# Amuc_1964 (Homoserine dehydrogenase) in Akkermansia muciniphila

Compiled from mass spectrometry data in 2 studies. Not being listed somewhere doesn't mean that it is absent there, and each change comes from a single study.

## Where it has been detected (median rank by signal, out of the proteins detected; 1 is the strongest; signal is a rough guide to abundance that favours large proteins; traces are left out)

  cultured cells  no. 760 of 1500 (1 study)

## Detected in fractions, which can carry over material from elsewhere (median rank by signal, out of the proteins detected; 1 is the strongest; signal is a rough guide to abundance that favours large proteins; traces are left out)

  cultured cells, extracellular vesicles  no. 280 of 1200 (1 study)

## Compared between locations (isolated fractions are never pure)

  extracellular vesicles vs EV-free supernatant [secreted fractions of Akkermansia muciniphila culture medium]: 2.4× higher (n=3)